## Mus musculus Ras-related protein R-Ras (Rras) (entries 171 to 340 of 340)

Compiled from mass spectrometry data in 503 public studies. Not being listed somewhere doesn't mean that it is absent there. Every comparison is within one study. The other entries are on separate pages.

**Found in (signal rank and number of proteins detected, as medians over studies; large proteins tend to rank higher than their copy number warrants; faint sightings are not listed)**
- cerebral cortex  #3200 of 6600 (7 studies, 2100 to 4700)
- pancreatic islets  #3400 of 7200 (4 studies, 3000 to 5700)
- mammary xenograft tumor (Homo sapiens with Mus musculus)  #3700 of 8100 (1 study)
- embryonic stem cells  #3100 of 5700 (7 studies, 1800 to 4700)
- round spermatids  #3000 of 5200 (1 study)
- T cells  #2800 of 4500 (2 studies, 1100 to 4500)
- peritoneal exudate cells  #2900 of 4700 (1 study)
- BV-2 cells  #3800 of 8100 (1 study)
- midbrain  #3000 of 5100 (1 study)
- skin fibroblasts  #3200 of 5400 (1 study)
- prefrontal cortex  #3400 of 6200 (3 studies, 3000 to 3500)
- cancer-associated fibroblasts  #3300 of 5500 (1 study)
- pluripotent stem cells  #3800 of 7000 (1 study)
- lung adenocarcinoma cells  #3400 of 5500 (1 study)
- primary myoblasts  #3500 of 6000 (1 study)
- MutuDC cells  #3700 of 6400 (1 study)
- colon epithelium (Mus musculus with Citrobacter rodentium)  #3700 of 6300 (1 study)
- peritoneal mast cells  #3200 of 4700 (1 study)
- immortalized macrophages  #3400 of 4900 (1 study)
- ML-1 cells  #4000 of 7100 (1 study)
- J774A.1 cells  #3700 of 5900 (1 study)
- colon epithelial cells  #3800 of 5800 (4 studies, 2900 to 4900)
- CD4+ T cells  #4200 of 6300 (2 studies, 3900 to 4400)
- NSC-34 cells  #4100 of 6300 (1 study)
- bone marrow inflammatory monocytes  #4300 of 6700 (1 study)
- B cells  #4100 of 6000 (1 study)
- intestinal epithelial cells  #4600 of 7300 (1 study)
- CD8+ T cells  #4600 of 7100 (5 studies, 4500 to 5100)
- IMG microglial cells  #5100 of 7800 (2 studies, 4900 to 5200)
- hippocampal neurons  #5300 of 8000 (1 study)
- anterior presomitic mesoderm  #5200 of 7500 (1 study)

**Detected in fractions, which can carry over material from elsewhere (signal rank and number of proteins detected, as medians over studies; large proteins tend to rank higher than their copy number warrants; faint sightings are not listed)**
- brain microvessels, microvascular fragments  #46 of 9100 (1 study)
- E0771 LM2 cells, plasma membrane  #150 of 3300 (1 study)
- brain endothelial cells, extracellular vesicles  #180 of 4900 (1 study)
- lung, extracellular vesicles  #190 of 2600 (1 study)
- small intestinal epithelial cells, membranes  #390 of 6400 (1 study)
- lung, nuclear extract  #440 of 7400 (1 study)
- urinary bladder, integral membranes  #240 of 1800 (1 study)
- lung, integral membranes  #280 of 2200 (1 study)
- dermal microvascular endothelial cells, extracellular vesicles  #380 of 3300 (1 study)
- bone marrow-derived macrophages, extracellular vesicles  #210 of 830 (1 study)
- brown adipocytes, mitochondria  #430 of 3200 (1 study)
- adipocytes, extracellular vesicles  #370 of 1800 (1 study)
- tail tendon, soluble fraction  #450 of 2600 (1 study)
- embryonic fibroblasts, membranes  #640 of 3700 (1 study)
- lung, soluble fraction  #490 of 1900 (1 study)
- gonadal white adipocytes, culture medium  #940 of 6900 (1 study)
- lung, insoluble fraction  #530 of 2000 (1 study)
- mesothelial cells, membranes  #1000 of 6000 (1 study)
- heart, membranes  #800 of 3800 (2 studies, 560 to 1000)
- bone marrow-derived macrophages, phagosomes  #600 of 2100 (1 study)
- hepatic stellate cells, membranes  #880 of 3900 (1 study)
- brown adipose tissue, mitochondria  #940 of 4300 (1 study)
- T-cell blasts, T-cell immunological synaptosomes  #870 of 3300 (1 study)
- brain and spinal cord, myelin  #1000 of 4400 (1 study)
- hippocampus, P2 membrane fraction  #830 of 2900 (1 study)
- hippocampus, synaptosomes  #1400 of 8100 (1 study)
- T-cell blasts, exosomes  #920 of 3100 (1 study)
- small intestinal epithelial cells, cytosol  #1200 of 4900 (1 study)
- heart left ventricle, soluble fraction  #1100 of 3800 (1 study)
- retina, membranes  #1100 of 4200 (1 study)
- kidney, nuclear extract  #1600 of 7200 (1 study)
- bone marrow, membranes  #2000 of 8500 (1 study)
- cerebral cortex, synaptosomes  #2000 of 8100 (1 study)
- striatum, synaptosomes  #2000 of 7800 (1 study)

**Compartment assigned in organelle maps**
- plasma membrane  liver, E14TG2a cells

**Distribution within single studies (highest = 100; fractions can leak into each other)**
- intestinal smooth muscle 100, intestinal crypt (Paneth cell-enriched) 25, intestinal villus 11
- lung 100, kidney 6, spleen 5, thymus 2
- tendon 100, muscle-tendon junction 16, skeletal muscle 9
- cultured microglia 100, microglia 33, BV-2 cells 10
- lung 100, stomach 87, gonadal adipose tissue 76, large intestine 58, down to bone marrow 7
- fractions of 4T1 cells: small extracellular vesicles 100, large extracellular vesicles 44, blebbisomes 22, 2800 g pellet 20, down to motile vesicles 11

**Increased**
- MYCi361 vs untreated, both activated — primary B cells from mouse lymph nodes — 1.8x (n=3)
- TLR9 ligand added vs none, in wild-type B cells stimulated with anti-IgM and anti-CD40 — splenic CD23+ B cells from mice, purified and stimulated in vitro — 1.6x (n=4)
- TLR9 ligand added vs none, in Rock1 knockout B cells stimulated with anti-IgM and anti-CD40 — splenic CD23+ B cells from mice, purified and stimulated in vitro — 1.5x (n=4)
- Compound 27 Elovl1 inhibitor (5 days) vs vehicle — cytoplasmic fraction of bone marrow cells from INR leukemic mice co-cultured with bone marrow endothelial cells — 1.6x (n=3)
- Compound 27 Elovl1 inhibitor (7 days) vs vehicle — membrane fraction of bone marrow cells from INR leukemic mice co-cultured with bone marrow endothelial cells — 1.6x (n=3)
- 4 weeks vs 1 week of age — brain of C57BL/6J mice — 2.7x (n=9)
- CYLD-deficient vs wild-type, day 3 of reprogramming — mouse embryonic fibroblasts and early iPSC colonies during reprogramming with Yamanaka factors — 2x (n=3)
- CYLD-deficient vs wild-type, day 4 of reprogramming — mouse embryonic fibroblasts and early iPSC colonies during reprogramming with Yamanaka factors — 1.7x (n=3)
- 72 h of epiblast-like cell induction vs untreated — mouse embryonic stem cells (E14TG2a) differentiated towards epiblast-like cells — 2.5x (n=4)
- 50 nM rapamycin (40 h) vs DMSO in Ctu1 knockout cells — mouse EPP2 pancreatic cancer cells with doxycycline-induced Cas9 — 1.6x (n=5)
- 50 nM rapamycin (40 h) vs DMSO in Elp3 knockout cells — mouse EPP2 pancreatic cancer cells with doxycycline-induced Cas9 — 1.5x (n=5)
- heterozygous Chchd10 mutant knock-in vs wild type — heart tissue of mice — 1.3x (n=4)
- LPS (24 h) vs untreated, in Kdm5b knockout cells — immortalized adult-derived mouse microglial (IMG) cells — 1.8x (n=3)
- high-fat diet-induced obesity vs chow-fed control — inguinal white adipose tissue of adult male C57BL/6J mice — 1.6x (n=5)
- 4 weeks vs 1 week of age — kidney of C57BL/6J mice — 1.6x (n=10)
- SEKI melanoma xenograft cachexia vs tumour-free controls, females — liver of BALB/c nude mice — 1.5x (n=2)
- SEKI melanoma xenograft cachexia vs tumour-free controls, males — liver of BALB/c nude mice — 1.4x (n=2)
- hepatocyte-specific Atg7 knockout vs control — cytoplasmic fraction of livers from 3-month-old C57BL/6 mice — 2.3x
- lorlatinib vs DMSO — mouse lung tumor-derived cells expressing Eml4-Alk variant 3 — 2.5x (n=4)
- IgE and IL-33 vs untreated — cultured primary mouse mast cells — 1.7x (n=4)
- day 21 vs day 7 of osteogenic differentiation — matrix vesicles isolated from extracellular matrix of MC3T3-E1 mouse osteoblast cultures — 1.5x (n=3)
- CpG vs mock — MutuDC dendritic cell line from mouse — 1.6x (n=3)
- bafilomycin A1 vs mock — MutuDC dendritic cell line from mouse — 1.7x (n=3)
- cycloheximide vs control — mouse NIH/3T3 fibroblasts — 2.2x (n=4)
- beta-cell Vps41 knockout vs floxed control — pancreatic islets of female mice — 1.9x (n=3)
- ERK inhibitor (24 h) vs DMSO — primary myoblasts isolated from mouse gastrocnemius muscle and expanded in culture — 5.2x (n=3)
- round spermatids vs late diplotene spermatocytes — sorted male germ cells from mouse testis — 1.9x (n=3)
- 4 weeks vs 1 week of age — spleen of C57BL/6J mice — 2x (n=10)
- Mov10l1 conditional knockout vs littermate control — testes of adult mice — 2.7x (n=5)

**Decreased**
- low-quality vs standard-quality feeder layer, medium at 6 h — conditioned medium of lethally irradiated mouse 3T3-J2 fibroblast feeder cells — 2.1x (n=3)
- low-quality vs standard-quality feeder layer, medium at 16 h — conditioned medium of lethally irradiated mouse 3T3-J2 fibroblast feeder cells — 1.8x (n=3)
- high-fat diet vs normal chow diet — aorta arch of adult male Ldlr-/- mice — 1.8x (n=5)
- high-fat diet vs regular chow diet, 3 months — aorta of Ldlr-deficient mice — 1.7x (n=4)
- high-fat diet vs regular chow diet, 6 months — aorta of Ldlr-deficient mice — 1.7x (n=4)
- LPS + IL-4 stimulation vs naive — primary B cells from mouse lymph nodes, activated in culture — 5.5x (n=3)
- activated vs naive — primary B cells from mouse lymph nodes — 1.8x (n=3)
- LPS and IL-4 (24 h) vs naive — CD19+ B cells sorted from lymph nodes of adult C57BL/6 mice — 1.7x (n=3)
- anti-CD40 (40 h) vs naive — B cells purified from lymph nodes of adult C57BL/6 mice — 1.6x (n=3)
- anti-CD40 + IL-4 (40 h) vs naive — B cells purified from lymph nodes of adult C57BL/6 mice — 3.6x (n=3)
- anti-IgM (40 h) vs naive — B cells purified from lymph nodes of adult C57BL/6 mice — 2.4x (n=3)
- anti-IgM + anti-CD40 (40 h) vs naive — B cells purified from lymph nodes of adult C57BL/6 mice — 2.8x (n=3); this study has 2 more such comparisons
- 12 weeks high-fat diet vs chow diet, in wild type — brown adipose tissue of mice — 2x (n=4)
- CD3/CD28 stimulation for 48 h vs not stimulated, Foxk1 knockout — CD8+ T cells from wild-type mice — 1.6x (n=4)
- DSS colitis day 10 vs healthy — decellularized extracellular matrix of colon from mice — 2.4x (n=5)
- DSS colitis day 38 vs healthy — decellularized extracellular matrix of colon from mice — 3.1x (n=5)
- wild-type C. rodentium-attached cells (6 dpi) vs uninfected — EpCAM+ colonic epithelial cells sorted from distal colon of C57BL/6 mice — 1.9x (n=3)
- CRM12 C. rodentium-attached cells (6 dpi) vs uninfected — EpCAM+ colonic epithelial cells sorted from distal colon of C57BL/6 mice — 1.9x (n=3)
- day 3 vs day 0 of reprogramming, wild-type — mouse embryonic fibroblasts and early iPSC colonies during reprogramming with Yamanaka factors — 2.8x (n=3)
- day 3 vs day 0 of reprogramming, CYLD-deficient — mouse embryonic fibroblasts and early iPSC colonies during reprogramming with Yamanaka factors — 1.7x (n=3)
- epiblast-like cells (48 h differentiation) vs naive embryonic stem cells, both wild type — epiblast-like cells differentiated for 48 h from mouse J1 embryonic stem cells vs naive mouse J1 embryonic stem cells cultured in 2i/LIF — 2x (n=3)
- 8 weeks high-fat diet vs 8 weeks regular chow — epididymal visceral white adipose tissue of mice — 8.1x (n=5)
- 4 weeks high-fat diet then 4 weeks chow vs 8 weeks regular chow — epididymal visceral white adipose tissue of mice — 4.8x (n=5)
- 72 h vs 0 h — mouse embryonic stem cell-derived gastruloids — quantified only in 0 h (n=3)
- 96 h vs 0 h — mouse embryonic stem cell-derived gastruloids — quantified only in 0 h (n=3)
- 120 h vs 0 h — mouse embryonic stem cell-derived gastruloids — quantified only in 0 h (n=3)
- medium from Atg7 knockout adipocytes vs medium from wild type adipocytes, both on high-fat diet — medium conditioned for 24 h by gonadal white adipose tissue adipocytes from high-fat-diet-fed mice — 2x (n=4)
- Barth syndrome model vs wild type, both given solvent — heart tissue of mice — 5.9x (n=3)
- wild-type Citrobacter rodentium infection vs uninfected — intestinal epithelial cells isolated from the colon of mice — 2x (n=2)
- sepsis-associated acute kidney injury vs sepsis without kidney injury, both 24 h after LPS — kidney of adult male C57BL/6 mice — 2.5x (n=6)
- bleomycin vs saline, in Vcan heterozygous mice — lung tissue of mice — 1.6x (n=3)
- bleomycin (21 days) vs PBS, in wild type — lung of adult C57BL/6J mice — 1.4x (n=3)
- osmotic stress (sucrose 450 mosm/L, 24 h) vs control medium, both Bpgm knockdown — mouse embryonic fibroblast (MEF) cells — 1.6x (n=5)
- APP NL-G-F knock-in vs wild type, 12 months old — CD11b-positive microglia isolated from cerebrum of mice — 1.7x (n=3)
- smooth muscle-specific LRP1 knockout vs wild type — superior mesenteric artery of 14-week-old mice — 3x (n=4)
- high-fat diet vs control diet — visceral white adipose tissue of adult male C57BL/6 mice — 2x (n=6)
- high-fat diet in low responders vs control diet — visceral white adipose tissue of adult male C57BL/6 mice — 1.6x (n=6)

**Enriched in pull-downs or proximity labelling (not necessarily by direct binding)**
- Nb381-DBF (GRID2-targeted) vs MBF-COOH photosensitizer — biotin-labeled proteins enriched from mouse cerebellum after in vivo photo-proximity labeling with labeling reagent 2 — quantified only in Nb381-DBF (n=2)
- HDAC1-FLAG pull-down vs control pull-down — anti-FLAG pull-downs from mouse embryonic fibroblasts — quantified only in HDAC1-FLAG (n=4)
- hydroxylamine-treated vs no-hydroxylamine control, untreated cells — acyl-biotin exchange pull-downs from immortalized mouse bone marrow-derived macrophages — quantified only in untreated HA+ (n=3)
- hydroxylamine-treated vs no-hydroxylamine control, LPS-stimulated cells — acyl-biotin exchange pull-downs from immortalized mouse bone marrow-derived macrophages — quantified only in LPS HA+ (n=3)

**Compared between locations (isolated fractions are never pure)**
- MoVes vs small EVs — extracellular vesicles from mouse 4T1 breast cancer cells — 7.4x lower (n=3)
- MoVes vs large EVs — extracellular vesicles from mouse 4T1 breast cancer cells — 4.4x lower (n=3)
- CD11b-high vs CD11b-low precursors, both from control mice — Mus musculus bone marrow monocytes — 2.7x higher (n=4)
- isolated brain endothelial cells vs full brain tissue — Mus musculus — 8.8x higher (n=4)
- GFP-positive interneurons vs GFP-negative cells, both from sham mice — Mus musculus — 2.3x lower (n=6)
- GFP-positive interneurons vs GFP-negative cells, both sham — Mus musculus — 6.1x lower (n=6)
- cTECs vs mTECs — Mus musculus — 1.6x higher (n=3)
- cranial vs spinal motor neurons, both untreated at 0 h — Mus musculus — 1.8x higher (n=2)
- crypt region (Paneth cell-enriched) vs villi — laser-capture microdissected regions of mouse small intestine — 2.2x higher (n=3)
- crypt region (Paneth cell-enriched) vs smooth muscle — laser-capture microdissected regions of mouse small intestine — 3.7x lower (n=3)
- kidney vs brain — Mus musculus — 1.7x higher (n=2)
- kidney vs brain — Mus musculus — 1.4x higher (n=2)
- kidney vs liver, ZT4 — Mus musculus nuclear extract — 2.1x higher (n=3)
- kidney vs liver, ZT7 — Mus musculus nuclear extract — 1.5x higher (n=3)
- left atrium vs left ventricle — heart tissue of mice — 1.6x higher (n=3)
- lung vs kidney — Mus musculus — 14x higher (n=3)
- lung vs liver, ZT7 — Mus musculus nuclear extract — 15x higher (n=3)
- lung vs liver, ZT10 — Mus musculus nuclear extract — 8.3x higher (n=3)
- mesangial cells vs endothelial cells — Mus musculus — 2x higher (n=5)
- pDC vs cDC2 — Mus musculus — 1.6x lower (n=4)
- epithelial cell-enriched fraction vs whole jejunum tissue — Mus musculus — 4.5x lower (n=9)
- TIS vs parental cell lysate — Mus musculus T-cell blasts — 3.9x higher (n=3)
- exosomes vs parental cell lysate — Mus musculus T-cell blasts — 9.5x higher (n=3)
- TIS vs parental cell lysate — Mus musculus T-cell blasts — 11x higher (n=3)
- exosomes vs parental cell lysate — Mus musculus T-cell blasts — 4.4x higher (n=3)
- tendon vs central muscle — soleus muscle of mice, dissected into parts — 10x higher (n=4)
- tendon vs muscle-tendon junction — soleus muscle of mice, dissected into parts — 5.3x higher (n=4)
- thymus vs spleen — Mus musculus — 2.3x lower (n=3)